Title: Gallus gallus PRMT7 – Protein arginine N-methyltransferase 7

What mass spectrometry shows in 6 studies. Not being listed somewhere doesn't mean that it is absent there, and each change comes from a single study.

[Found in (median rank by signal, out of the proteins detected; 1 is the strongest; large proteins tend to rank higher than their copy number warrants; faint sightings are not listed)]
midbrain	rank 1900 of 5800 (1 study)
DF-1 cells (Gallus gallus with Infectious bursal disease virus)	rank 1500 of 2900 (1 study)
DF-1 cells	rank 1700 of 2800 (1 study)
DT40 cells	rank 2300 of 5100 (2 studies, 1700 to 2900)
chondrogenic micromass culture	rank 3100 of 5900 (1 study)
bursa of Fabricius (Gallus gallus with Reticuloendotheliosis virus)	rank 3600 of 5600 (1 study)